== Saccharomyces cerevisiae CWH41, Mannosyl-oligosaccharide glucosidase ==

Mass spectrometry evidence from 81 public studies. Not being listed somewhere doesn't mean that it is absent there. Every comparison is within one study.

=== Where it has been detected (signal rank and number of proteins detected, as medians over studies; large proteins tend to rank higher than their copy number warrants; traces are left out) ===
cultured cells: rank 1000 of 3300 (68 studies, middle half 840 to 1500)
meiotic cells: rank 1100 of 2600 (1 study)
colonies: rank 1300 of 2500 (1 study)

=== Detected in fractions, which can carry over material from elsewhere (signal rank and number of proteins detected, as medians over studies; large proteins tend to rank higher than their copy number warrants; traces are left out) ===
cultured cells, ER membranes, Rtn1 immunoisolation: rank 140 of 1600 (1 study)
cultured cells, vacuoles: rank 230 of 1600 (4 studies, 130 to 320)
cultured cells, nucleus: rank 340 of 3400 (1 study)
cultured cells, mitochondria: rank 370 of 3000 (3 studies, 270 to 1100)
cultured cells, 6,000 g pellet: rank 480 of 4000 (1 study)
cultured cells, 1,000 g pellet: rank 640 of 3900 (1 study)
cultured cells, 3,000 g pellet: rank 680 of 3900 (1 study)
cultured cells, soluble fraction: rank 580 of 2700 (1 study)
cultured cells, 12,000 g pellet: rank 910 of 3600 (1 study)

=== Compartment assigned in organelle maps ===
endoplasmic reticulum: yeast cells

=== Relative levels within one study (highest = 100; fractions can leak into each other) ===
fractions of cultured cells: ER membranes, Rtn1 immunoisolation 100, whole 9, crude membranes 8, carbonate-washed membranes 4
fractions of cultured cells: 6,000 g pellet 100, 1,000 g pellet 70, 3,000 g pellet 69, 12,000 g pellet 26, down to cytosol 4

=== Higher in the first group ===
46 °C for 30 min vs 25 °C, in soluble fraction of Saccharomyces cerevisiae cultures: 1.9-fold (n=3)
prior heat shock vs no heat shock, 1 h glucose starvation, in haploid Saccharomyces cerevisiae cells grown in SCD medium: 1.7-fold (n=4)

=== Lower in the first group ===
pho81 deletion vs wild type, both under phosphate starvation, in Saccharomyces cerevisiae W303-derived yeast cells: 1.6-fold (n=3)
atg13 pho81 double deletion vs wild type, both under phosphate starvation, in Saccharomyces cerevisiae W303-derived yeast cells: 1.6-fold (n=3)

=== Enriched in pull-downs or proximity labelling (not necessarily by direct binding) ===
V5-Pdr3 pull-down vs untagged control, both under import stress, in anti-V5 pull-downs of V5-Pdr3 from W303 yeast cells vs anti-V5 pull-downs from W303 yeast cells (no V5 tag control): quantified only in import stress (n=2)
Tom6 wild-type trap-peptide pull-down vs cysteine-blocked control beads, in pull-downs with peptide-coupled SulfoLink beads from cytosolic fractions of Saccharomyces cerevisiae grown on glycerol medium: quantified only in Tom6 wt peptide (n=3)